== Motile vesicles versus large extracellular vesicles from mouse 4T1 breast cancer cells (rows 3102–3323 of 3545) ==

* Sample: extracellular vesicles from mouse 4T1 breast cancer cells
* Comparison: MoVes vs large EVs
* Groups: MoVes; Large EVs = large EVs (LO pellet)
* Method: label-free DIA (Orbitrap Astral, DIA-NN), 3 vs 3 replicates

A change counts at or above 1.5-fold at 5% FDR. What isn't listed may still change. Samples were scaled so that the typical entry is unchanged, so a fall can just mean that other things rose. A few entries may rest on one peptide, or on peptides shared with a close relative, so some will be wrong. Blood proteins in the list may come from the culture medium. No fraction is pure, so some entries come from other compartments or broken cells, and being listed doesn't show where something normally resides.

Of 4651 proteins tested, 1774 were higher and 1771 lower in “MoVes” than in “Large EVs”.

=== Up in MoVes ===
* Porcn – Protein-serine O-palmitoleoyltransferase porcupine [Q9JJJ7]; 2x, 3/3 agree
* Mfsd14b – Hippocampus abundant transcript-like protein 1 [Q8CIA9]; 2x, 3/3 agree
* Acot7 – Cytosolic acyl coenzyme A thioester hydrolase [Q91V12]; 2x, 3/3 agree
* Ppm1l – Protein phosphatase 1L [Q8BHN0]; 2x, 3/3 agree
* Ergic2 – Endoplasmic reticulum-Golgi intermediate compartment protein 2 [Q9CR89]; 2x, 3/3 agree
* Lgals3bp – Galectin-3-binding protein [Q07797]; 2x, 3/3 agree
* Wls – Protein wntless homolog [Q6DID7]; 2x, 3/3 agree
* Tspan14 – Tetraspanin-14 [Q8QZY6]; 2x, 3/3 agree
* Neurl3 – E3 ubiquitin-protein ligase NEURL3 [Q8CJC5]; 2x, 3/3 agree
* Col4a2 – Collagen alpha-2(IV) chain [P08122]; 2x, 3/3 agree
* Dlg1 – Disks large homolog 1 [Q811D0]; 2x, 3/3 agree
* Col18a1 – Collagen alpha-1(XVIII) chain [P39061]; 2x, 3/3 agree
* Ubtd1 – Ubiquitin domain-containing protein 1 [Q91WB7]; 2x, 3/3 agree
* Flnc – Filamin-C [Q8VHX6]; 2x, 3/3 agree
* Dtymk – Thymidylate kinase [P97930]; 2x, 3/3 agree
* Acad10 – Acyl-CoA dehydrogenase family member 10 [Q8K370]; 2x, 3/3 agree
* Tpt1 – Translationally-controlled tumor protein [P63028]; 2x, 3/3 agree
* Tm4sf1 – Transmembrane 4 L6 family member 1 [Q64302]; 2x, 3/3 agree
* Thnsl1 – Threonine synthase-like 1 [Q8BH55]; 2x, 3/3 agree
* Retreg1 – Reticulophagy regulator 1 [Q8VE91]; 2x, 3/3 agree
* S1pr2 – Sphingosine 1-phosphate receptor 2 [P52592]; 2x, 3/3 agree
* Ehd2 – EH domain-containing protein 2 [Q8BH64]; 2x, 3/3 agree
* Tram2 – Translocating chain-associated membrane protein 2 [Q924Z5]; 2x, 3/3 agree
* Scfd2 – Sec1 family domain-containing protein 2 [Q8BTY8]; 2x, 2/2 agree
* Rab27a – Ras-related protein Rab-27A [Q9ERI2]; 2x, 2/2 agree
* Tmed4 – Transmembrane emp24 domain-containing protein 4 [Q8R1V4]; 2x, 3/3 agree
* Ltbp4 – Latent-transforming growth factor beta-binding protein 4 [Q8K4G1]; 2x, 3/3 agree
* Gpt2 – Alanine aminotransferase 2 [Q8BGT5]; 2x, 3/3 agree
* Idh2 – Isocitrate dehydrogenase [NADP], mitochondrial [P54071]; 2x, 3/3 agree
* Bnip1 – Vesicle transport protein SEC20 [Q6QD59]; 2x, 3/3 agree
* Timm29 – Mitochondrial import inner membrane translocase subunit Tim29 [Q8BGX2]; 2x, 3/3 agree
* Ephb4 – Ephrin type-B receptor 4 [P54761]; 2x, 3/3 agree
* Cit – Citron Rho-interacting kinase [P49025]; 1.9x, 3/3 agree
* Notch1 – Neurogenic locus notch homolog protein 1 [Q01705]; 1.9x, 2/2 agree
* Lrrc8c – Volume-regulated anion channel subunit LRRC8C [Q8R502]; 1.9x, 3/3 agree
* Dpm3 – Dolichol-phosphate mannosyltransferase subunit 3 [Q9D1Q4]; 1.9x, 3/3 agree
* Lyrm4 – LYR motif-containing protein 4 [Q8K215]; 1.9x, 3/3 agree
* Ror1 – Inactive tyrosine-protein kinase transmembrane receptor ROR1 [Q9Z139]; 1.9x, 3/3 agree
* Aimp1 – Aminoacyl tRNA synthase complex-interacting multifunctional protein 1 [P31230]; 1.9x, 3/3 agree
* Pip4k2b – Phosphatidylinositol 5-phosphate 4-kinase type-2 beta [Q80XI4]; 1.9x, 3/3 agree
* Tuft1 – Tuftelin [O08970]; 1.9x, 3/3 agree
* Ptprs – Receptor-type tyrosine-protein phosphatase S [B0V2N1]; 1.9x, 3/3 agree
* Hsd11b1 – 11-beta-hydroxysteroid dehydrogenase 1 [P50172]; 1.9x, 3/3 agree
* Insr – Insulin receptor [P15208]; 1.9x, 3/3 agree
* Wnt7b – Protein Wnt-7b [P28047]; 1.9x, 3/3 agree
* Spred2 – Sprouty-related, EVH1 domain-containing protein 2 [Q924S7]; 1.9x, 3/3 agree
* Ece1 – Endothelin-converting enzyme 1 [Q4PZA2]; 1.9x, 3/3 agree
* Tfrc – Transferrin receptor protein 1 [Q62351]; 1.9x, 3/3 agree
* Aldh18a1 – Delta-1-pyrroline-5-carboxylate synthase [Q9Z110]; 1.9x, 3/3 agree
* Fitm2 – Acyl-coenzyme A diphosphatase FITM2 [P59266]; 1.9x, 3/3 agree
* Ints1 – Integrator complex subunit 1 [Q6P4S8]; 1.9x, 2/2 agree
* St6gal1 – Beta-galactoside alpha-2,6-sialyltransferase 1 [Q64685]; 1.9x, 3/3 agree
* Lama3 – Laminin subunit alpha-3 [Q61789]; 1.9x, 3/3 agree
* Dtd1 – D-aminoacyl-tRNA deacylase 1 [Q9DD18]; 1.9x, 3/3 agree
* Krt18 – Keratin, type I cytoskeletal 18 [P05784]; 1.9x, 3/3 agree
* Pepd – Xaa-Pro dipeptidase [Q11136]; 1.9x, 3/3 agree
* Chchd6 – MICOS complex subunit Mic25 [Q91VN4]; 1.9x, 3/3 agree
* Cox15 – Heme A synthase COX15 [Q8BJ03]; 1.9x, 3/3 agree
* Cemip2 – Cell surface hyaluronidase [Q5FWI3]; 1.9x, 3/3 agree
* Stx5 – Syntaxin-5 [Q8K1E0]; 1.9x, 3/3 agree
* Slc6a8 – Sodium- and chloride-dependent creatine transporter 1 [Q8VBW1]; 1.9x, 3/3 agree
* Hyi – Putative hydroxypyruvate isomerase [Q8R1F5]; 1.9x, 3/3 agree
* Slc49a4 – Solute carrier family 49 member 4 [Q8BFQ6]; 1.9x, 3/3 agree
* Plpp1 – Phospholipid phosphatase 1 [Q61469]; 1.9x, 3/3 agree
* Lrrn4cl – LRRN4 C-terminal-like protein [Q3TYX2]; 1.9x, 3/3 agree
* Sdc1 – Syndecan-1 [P18828]; 1.9x, 3/3 agree
* Tmem87a – Transmembrane protein 87A [Q8BXN9]; 1.9x, 3/3 agree
* Vwa8 – von Willebrand factor A domain-containing protein 8 [Q8CC88]; 1.8x, 3/3 agree
* Phb1 – Prohibitin 1 [P67778]; 1.8x, 3/3 agree
* Kif14 – Kinesin-like protein KIF14 [L0N7N1]; 1.8x, 3/3 agree
* Serinc2 – Serine incorporator 2 [Q8K0E7]; 1.8x, 3/3 agree
* Tmem138 – Transmembrane protein 138 [Q9D6G5]; 1.8x, 3/3 agree
* Clcn5 – H(+)/Cl(-) exchange transporter 5 [Q9WVD4]; 1.8x, 3/3 agree
* Capza1 – F-actin-capping protein subunit alpha-1 [P47753]; 1.8x, 3/3 agree
* Gpr108 – Protein GPR108 [Q91WD0]; 1.8x, 3/3 agree
* Alg14 – UDP-N-acetylglucosamine transferase subunit ALG14 [Q9D081]; 1.8x, 3/3 agree
* Wfs1 – Wolframin [P56695]; 1.8x, 3/3 agree
* Slc16a13 – Monocarboxylate transporter 13 [Q8CE94]; 1.8x, 3/3 agree
* Ptgs1 – Prostaglandin G/H synthase 1 [P22437]; 1.8x, 3/3 agree
* Q9D9H8 – Mitochondrial protein C2orf69 homolog; 1.8x, 3/3 agree
* Vamp4 – Vesicle-associated membrane protein 4 [O70480]; 1.8x, 3/3 agree
* Pon3 – Serum paraoxonase/lactonase 3 [Q62087]; 1.8x, 3/3 agree
* Gfm2 – Ribosome-releasing factor 2, mitochondrial [Q8R2Q4]; 1.8x, 3/3 agree
* H2-K1 – H-2 class I histocompatibility antigen, K-D alpha chain [P01902]; 1.8x, 3/3 agree
* Pip5k1c – Phosphatidylinositol 4-phosphate 5-kinase type-1 gamma [O70161]; 1.8x, 3/3 agree
* Bckdhb – 2-oxoisovalerate dehydrogenase subunit beta, mitochondrial [Q6P3A8]; 1.8x, 3/3 agree
* Kcnk1 – Potassium channel subfamily K member 1 [O08581]; 1.8x, 3/3 agree
* Rhou – Rho-related GTP-binding protein RhoU [Q9EQT3]; 1.8x, 3/3 agree
* Tram1 – Translocating chain-associated membrane protein 1 [Q91V04]; 1.8x, 3/3 agree
* Ap2b1 – AP-2 complex subunit beta [Q9DBG3]; 1.8x, 3/3 agree
* Tgfbr1 – TGF-beta receptor type-1 [Q64729]; 1.8x, 3/3 agree
* Pithd1 – PITH domain-containing protein 1 [Q8BWR2]; 1.8x, 3/3 agree
* Vkorc1l1 – Vitamin K epoxide reductase complex subunit 1-like protein 1 [Q6TEK5]; 1.8x, 3/3 agree
* Apobr – Apolipoprotein B receptor [Q8VBT6]; 1.8x, 3/3 agree
* Mblac2 – Acyl-coenzyme A thioesterase MBLAC2 [Q8BL86]; 1.8x, 3/3 agree
* Cldnd1 – Claudin domain-containing protein 1 [Q9CQX5]; 1.8x, 3/3 agree
* Rer1 – Protein RER1 [Q9CQU3]; 1.8x, 3/3 agree
* Ndc1 – Nucleoporin NDC1 [Q8VCB1]; 1.8x, 3/3 agree
* Timm9 – Mitochondrial import inner membrane translocase subunit Tim9 [Q9WV98]; 1.8x, 3/3 agree
* Pls3 – Plastin-3 [Q99K51]; 1.8x, 3/3 agree
* Wwp1 – NEDD4-like E3 ubiquitin-protein ligase WWP1 [Q8BZZ3]; 1.8x, 3/3 agree
* Mtatp8 – ATP synthase F(0) complex subunit 8 [P03930]; 1.8x, 3/3 agree
* Pck2 – Phosphoenolpyruvate carboxykinase [GTP], mitochondrial [Q8BH04]; 1.8x, 3/3 agree
* Rgs3 – Regulator of G-protein signaling 3 [Q9DC04]; 1.8x, 3/3 agree
* Lum – Lumican [P51885]; 1.8x, 3/3 agree
* Fv4 – Retrovirus-related Env polyprotein from Fv-4 locus [P11370]; 1.7x, 3/3 agree
* Amacr – Alpha-methylacyl-CoA racemase [O09174]; 1.7x, 3/3 agree
* Tyms – Thymidylate synthase [P07607]; 1.7x, 3/3 agree
* Degs1 – Sphingolipid delta(4)-desaturase DES1 [O09005]; 1.7x, 3/3 agree
* Gja1 – Gap junction alpha-1 protein [P23242]; 1.7x, 3/3 agree
* Enoph1 – Enolase-phosphatase E1 [Q8BGB7]; 1.7x, 3/3 agree

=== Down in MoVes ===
* Psma2 – Proteasome subunit alpha type-2 [P49722]; 1.9x, 3/3 agree
* Trmt5 – tRNA (guanine(37)-N(1))-methyltransferase [Q9D0C4]; 1.9x, 2/2 agree
* Glrx – Glutaredoxin-1 [Q9QUH0]; 1.9x, 3/3 agree
* Uck2 – Uridine-cytidine kinase 2 [Q99PM9]; 1.9x, 3/3 agree
* Clint1 – Clathrin interactor 1 [Q99KN9]; 1.9x, 3/3 agree
* Acaa1a – 3-ketoacyl-CoA thiolase A, peroxisomal [Q921H8]; 1.9x, 3/3 agree
* Fam171a2 – Protein FAM171A2 [A2A699]; 1.9x, 3/3 agree
* Gsn – Gelsolin [P13020]; 1.9x, 3/3 agree
* Tmem205 – Transmembrane protein 205 [Q91XE8]; 1.9x, 3/3 agree
* Snx3 – Sorting nexin-3 [O70492]; 1.9x, 3/3 agree
* Plin3 – Perilipin-3 [Q9DBG5]; 1.9x, 3/3 agree
* Pelp1 – Proline-, glutamic acid- and leucine-rich protein 1 [Q9DBD5]; 1.9x, 3/3 agree
* Sigirr – Single Ig IL-1-related receptor [Q9JLZ8]; 1.9x, 3/3 agree
* Trmt1 – tRNA (guanine(26)-N(2))-dimethyltransferase [Q3TX08]; 1.9x, 3/3 agree
* Cdc42bpg – Serine/threonine-protein kinase MRCK gamma [Q80UW5]; 1.9x, 2/2 agree
* Clic1 – Chloride intracellular channel protein 1 [Q9Z1Q5]; 1.9x, 3/3 agree
* Psma7 – Proteasome subunit alpha type-7 [Q9Z2U0]; 1.9x, 3/3 agree
* Map3k4 – Mitogen-activated protein kinase kinase kinase 4 [O08648]; 1.9x, 2/2 agree
* Baiap2l1 – BAR/IMD domain-containing adapter protein 2-like 1 [Q9DBJ3]; 1.9x, 3/3 agree
* Cmas – N-acylneuraminate cytidylyltransferase [Q99KK2]; 1.9x, 2/2 agree
* Ehd1 – EH domain-containing protein 1 [Q9WVK4]; 1.9x, 3/3 agree
* H4c1 – Histone H4 [P62806]; 1.9x, 3/3 agree
* Slc12a7 – Solute carrier family 12 member 7 [Q9WVL3]; 1.9x, 3/3 agree
* Nck2 – Cytoplasmic protein NCK2 [O55033]; 1.9x, 3/3 agree
* Eif5a – Eukaryotic translation initiation factor 5A-1 [P63242]; 1.9x, 3/3 agree
* Csnk1e – Casein kinase I isoform epsilon [Q9JMK2]; 1.9x, 3/3 agree
* Nle1 – Notchless protein homolog 1 [Q8VEJ4]; 1.9x, 2/2 agree
* Tbc1d10b – TBC1 domain family member 10B [Q8BHL3]; 1.9x, 3/3 agree
* Ywhag – 14-3-3 protein gamma [P61982]; 1.9x, 3/3 agree
* Trip12 – E3 ubiquitin-protein ligase TRIP12 [G5E870]; 1.9x, 3/3 agree
* Pmvk – Phosphomevalonate kinase [Q9D1G2]; 1.9x, 2/2 agree
* Snx27 – Sorting nexin-27 [Q3UHD6]; 1.8x, 3/3 agree
* Kpnb1 – Importin subunit beta-1 [P70168]; 1.8x, 3/3 agree
* Klhdc4 – Kelch domain-containing protein 4 [Q921I2]; 1.8x, 3/3 agree
* Prkd3 – Serine/threonine-protein kinase D3 [Q8K1Y2]; 1.8x, 2/2 agree
* Nckap1 – Nck-associated protein 1 [P28660]; 1.8x, 3/3 agree
* Sec14l1 – SEC14-like protein 1 [A8Y5H7]; 1.8x, 2/2 agree
* Pafah1b1 – Platelet-activating factor acetylhydrolase IB subunit beta [P63005]; 1.8x, 3/3 agree
* Podxl – Podocalyxin [Q9R0M4]; 1.8x, 3/3 agree
* Gbe1 – 1,4-alpha-glucan-branching enzyme [Q9D6Y9]; 1.8x, 3/3 agree
* Ca13 – Carbonic anhydrase 13 [Q9D6N1]; 1.8x, 3/3 agree
* RO60 – RNA-binding protein Ro60 [O08848]; 1.8x, 3/3 agree
* Ddx10 – Probable ATP-dependent RNA helicase DDX10 [Q80Y44]; 1.8x, 2/2 agree
* Ptgr1 – Prostaglandin reductase 1 [Q91YR9]; 1.8x, 3/3 agree
* Gga1 – ADP-ribosylation factor-binding protein GGA1 [Q8R0H9]; 1.8x, 3/3 agree
* Itpa – Inosine triphosphate pyrophosphatase [Q9D892]; 1.8x, 3/3 agree
* Atp2b1 – Plasma membrane calcium-transporting ATPase 1 [G5E829]; 1.8x, 3/3 agree
* Atp7a – Copper-transporting ATPase 1 [Q64430]; 1.8x, 3/3 agree
* Aasdhppt – L-aminoadipate-semialdehyde dehydrogenase-phosphopantetheinyl transferase [Q9CQF6]; 1.8x, 3/3 agree
* Lmbrd1 – Lysosomal cobalamin transport escort protein LMBD1 [Q8K0B2]; 1.8x, 3/3 agree
* Shtn1 – Shootin-1 [Q8K2Q9]; 1.8x, 3/3 agree
* Cgnl1 – Cingulin-like protein 1 [Q6AW69]; 1.8x, 3/3 agree
* Tmem94 – Transmembrane protein 94 [Q7TSH8]; 1.8x, 3/3 agree
* Arhgdib – Rho GDP-dissociation inhibitor 2 [Q61599]; 1.8x, 3/3 agree
* Mtmr9 – Myotubularin-related protein 9 [Q9Z2D0]; 1.8x, 2/2 agree
* Psmb3 – Proteasome subunit beta type-3 [Q9R1P1]; 1.8x, 3/3 agree
* Pcyt1b – Choline-phosphate cytidylyltransferase B [Q811Q9]; 1.8x, 3/3 agree
* Cmpk1 – UMP-CMP kinase [Q9DBP5]; 1.8x, 3/3 agree
* Tpi1 – Triosephosphate isomerase [P17751]; 1.8x, 3/3 agree
* Myo1e – Unconventional myosin-Ie [E9Q634]; 1.8x, 3/3 agree
* Alg2 – Alpha-1,3/1,6-mannosyltransferase ALG2 [Q9DBE8]; 1.8x, 3/3 agree
* Uap1 – UDP-N-acetylhexosamine pyrophosphorylase [Q91YN5]; 1.8x, 3/3 agree
* Cdk17 – Cyclin-dependent kinase 17 [Q8K0D0]; 1.8x, 3/3 agree
* Pla2g7 – Platelet-activating factor acetylhydrolase [Q60963]; 1.8x, 3/3 agree
* Rtn4 – Reticulon-4 [Q99P72]; 1.8x, 3/3 agree
* Plekho2 – Pleckstrin homology domain-containing family O member 2 [Q8K124]; 1.8x, 2/2 agree
* Fblim1 – Filamin-binding LIM protein 1 [Q71FD7]; 1.8x, 3/3 agree
* Atic – Bifunctional purine biosynthesis protein ATIC [Q9CWJ9]; 1.8x, 3/3 agree
* Tinagl1 – Tubulointerstitial nephritis antigen-like [Q99JR5]; 1.8x, 3/3 agree
* Cdc42 – Cell division control protein 42 homolog [P60766]; 1.8x, 3/3 agree
* Sh3pxd2b – SH3 and PX domain-containing protein 2B [A2AAY5]; 1.8x, 3/3 agree
* Abhd17b – Alpha/beta hydrolase domain-containing protein 17B [Q7M759]; 1.8x, 3/3 agree
* Aldh3b1 – Aldehyde dehydrogenase family 3 member B1 [Q80VQ0]; 1.8x, 3/3 agree
* Stk24 – Serine/threonine-protein kinase 24 [Q99KH8]; 1.8x, 3/3 agree
* Eef1g – Elongation factor 1-gamma [Q9D8N0]; 1.8x, 3/3 agree
* Park7 – Parkinson disease protein 7 homolog [Q99LX0]; 1.8x, 3/3 agree
* Stxbp1 – Syntaxin-binding protein 1 [O08599]; 1.8x, 3/3 agree
* Pdxp – Chronophin [P60487]; 1.8x, 3/3 agree
* Kars1 – Lysine--tRNA ligase [Q99MN1]; 1.8x, 3/3 agree
* Vti1a – Vesicle transport through interaction with t-SNAREs homolog 1A [O89116]; 1.7x, 3/3 agree
* Comtd1 – Catechol O-methyltransferase domain-containing protein 1 [Q8BIG7]; 1.7x, 3/3 agree
* Bst1 – ADP-ribosyl cyclase/cyclic ADP-ribose hydrolase 2 [Q64277]; 1.7x, 3/3 agree
* Ptrhd1 – Putative peptidyl-tRNA hydrolase PTRHD1 [D3Z4S3]; 1.7x, 3/3 agree
* Cisd1 – CDGSH iron-sulfur domain-containing protein 1 [Q91WS0]; 1.7x, 3/3 agree
* Ap1m1 – AP-1 complex subunit mu-1 [P35585]; 1.7x, 3/3 agree
* Eppk1 – Epiplakin [Q8R0W0]; 1.7x, 3/3 agree
* Tacc3 – Transforming acidic coiled-coil-containing protein 3 [Q9JJ11]; 1.7x, 3/3 agree
* Hspbp1 – Hsp70-binding protein 1 [Q99P31]; 1.7x, 3/3 agree
* Bag5 – BAG family molecular chaperone regulator 5 [Q8CI32]; 1.7x, 3/3 agree
* Cryz – Quinone oxidoreductase [P47199]; 1.7x, 3/3 agree
* Psmb5 – Proteasome subunit beta type-5 [O55234]; 1.7x, 3/3 agree
* Kcnab2 – Voltage-gated potassium channel subunit beta-2 [P62482]; 1.7x, 3/3 agree
* Inpp1 – Inositol polyphosphate 1-phosphatase [P49442]; 1.7x, 3/3 agree
* Scrib – Protein scribble homolog [Q80U72]; 1.7x, 3/3 agree
* Inppl1 – Phosphatidylinositol 3,4,5-trisphosphate 5-phosphatase 2 [Q6P549]; 1.7x, 3/3 agree
* Psmb1 – Proteasome subunit beta type-1 [O09061]; 1.7x, 3/3 agree
* Arf6 – ADP-ribosylation factor 6 [P62331]; 1.7x, 3/3 agree
* Ivns1abp – Influenza virus NS1A-binding protein homolog [Q920Q8]; 1.7x, 3/3 agree
* Psmb7 – Proteasome subunit beta type-7 [P70195]; 1.7x, 3/3 agree
* Supt16h – FACT complex subunit SPT16 [Q920B9]; 1.7x, 3/3 agree
* Wdr91 – WD repeat-containing protein 91 [Q7TMQ7]; 1.7x, 3/3 agree
* Itga1 – Integrin alpha-1 [Q3V3R4]; 1.7x, 3/3 agree
* Pitpnc1 – Cytoplasmic phosphatidylinositol transfer protein 1 [Q8K4R4]; 1.7x, 2/2 agree
* Mapre1 – Microtubule-associated protein RP/EB family member 1 [Q61166]; 1.7x, 3/3 agree
* Mapk12 – Mitogen-activated protein kinase 12 [O08911]; 1.7x, 3/3 agree
* Ephx1 – Epoxide hydrolase 1 [Q9D379]; 1.7x, 3/3 agree
* Pard6b – Partitioning defective 6 homolog beta [Q9JK83]; 1.7x, 3/3 agree
* Wasl – Actin nucleation-promoting factor WASL [Q91YD9]; 1.7x, 3/3 agree
* Casp8 – Caspase-8 [O89110]; 1.7x, 3/3 agree
* Nrdc – Nardilysin [Q8BHG1]; 1.7x, 3/3 agree
* Vamp8 – Vesicle-associated membrane protein 8 [O70404]; 1.7x, 3/3 agree